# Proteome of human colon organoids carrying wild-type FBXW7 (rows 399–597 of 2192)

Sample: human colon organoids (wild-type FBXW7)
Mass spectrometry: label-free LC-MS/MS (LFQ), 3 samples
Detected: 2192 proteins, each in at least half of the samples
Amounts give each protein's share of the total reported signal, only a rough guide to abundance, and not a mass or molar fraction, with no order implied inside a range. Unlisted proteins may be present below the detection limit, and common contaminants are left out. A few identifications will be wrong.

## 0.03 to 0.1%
AARS1
ACAT2
ACTB
ACTR2
ADH5
ADRM1
AGR3
AK2
AKR1A1
AKR1D1
AKR7A2
ALDH9A1
ANXA11
ARF4
ARPC2
ARPC3
ASL
B4DE59, cDNA FLJ60424, highly similar to Junction plakoglobin
BANF1
CAMK2D
CAND1
CAPN1
CARHSP1
CHMP4B
CMAS
CNN2
CPNE1
CTNNA1
CTNND1
CTSZ
DARS1
DDAH1
DIS3
DPP3
DPY30
DSG2
DYNC1H1
EEF1A2
EIF1AX/EIF1AY
EIF2S1
EIF4G1
EIF6
ELAVL1
EML4
EPRS1
ERO1A
ERP29
FAM120A
FDPS
FHL2
FIS1
FKBP3
FLNA
GFUS
GGCT
GGH
GMDS
GSTK1
GSTO1
HEXB
HMGA1
HNRNPDL
HNRNPH2
HSPA4
HSPG2
HTATIP2
IMPDH2
LAMP1
LIN7C
LMO7
LUC7L2
MAPRE1
MUC13
NAPRT
NHERF1
NUDC
OLA1
OTUB1
PABPC1
PEPD
PMM2
PPP1CB
PPP1R12A
PRDX3
PSMA4
PSMB1
PSMB8
PSMD2
PSMD4
PSMD6
RALY
RCC2
RNASET2
RPL10
RPL13A/RPL13AP3
RPL21
RPL23
RPL27A
RPL3
RPS11
RPS15
RPS27L
RRBP1
RTCB
SAFB
SAR1A
SCP2
SEPTIN11
SND1
SNRPD3
SNU13
SRP14
SRSF1
TBCA
TFG
TPD52
TPT1
TRIM29
TTLL12
TWF1
U2AF1
UCHL3
UGDH
UGP2
UQCRC1
UQCRC2
VCL

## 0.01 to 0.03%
ACO1
ACTR1A
AIMP2
ANP32B
ARPC4
ASAH1
ATP5PO
ATP6V1A
BAX
CAB39
CKMT1A
CMPK1
COPB1
DDX5
DYNC1I2
EIF3B
EIF4E
ELOB
ETFB
FARSB
FBL
G3BP1
GLOD4
GLUD1/GLUD2
GSS
H4C1
HADHA
HSD17B4
ITPA
LSM5
MESD
NAP1L4
NPEPPS
NUDT5
PAFAH1B2
PARP1
PDCD6IP
PLIN3
PSMA2
PSMB5
PSMB7
PSMC1
PSMC3
PYCARD
PYM1
RAB1A
RAB7A
RBM8A
RNH1
RPL18
RPL27
RPL31
RPS25
RTN4
S100A14
SERBP1
SNX2
SORD
SPR
SUCLG1
TARDBP
TM9SF3
TMED10
TMOD3
TRA2B
TRIM25
TST
TXNDC17
UBE2D3/UBE2D2
UBE2I
VAT1
VILL